## Canis lupus Proteasome 26S subunit, ATPase 1 (PSMC1) [F1PQ40]

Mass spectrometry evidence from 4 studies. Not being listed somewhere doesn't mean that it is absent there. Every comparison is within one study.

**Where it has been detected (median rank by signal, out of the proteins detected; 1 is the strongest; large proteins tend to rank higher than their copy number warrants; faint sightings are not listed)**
mammary tumor — #440 of 2000 (1 study)
endothelial colony-forming cells — #910 of 7200 (1 study)

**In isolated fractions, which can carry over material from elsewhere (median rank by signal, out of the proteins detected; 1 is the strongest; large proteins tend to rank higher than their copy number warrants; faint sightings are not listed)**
dog uterine stromal cells, extracellular vesicles — #340 of 2200 (1 study)
jejunum, mucus — #870 of 3500 (1 study)
distal colon, mucus — #990 of 3600 (1 study)